# Cyclin-dependent kinase 9 (CDK9), Bos taurus

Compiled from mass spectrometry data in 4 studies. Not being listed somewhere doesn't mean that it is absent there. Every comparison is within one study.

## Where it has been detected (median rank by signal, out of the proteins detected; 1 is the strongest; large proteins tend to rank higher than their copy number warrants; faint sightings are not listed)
- MDBK cells — rank 1800 of 3100 (1 study)
- blastocyst — rank 1600 of 2300 (1 study)
- MDBK cells (Bos taurus with Caprine alphaherpesvirus 1) — rank 1800 of 3100 (1 study)
- myoblasts — rank 2600 of 4800 (1 study)
- kidney — rank 3600 of 5200 (1 study)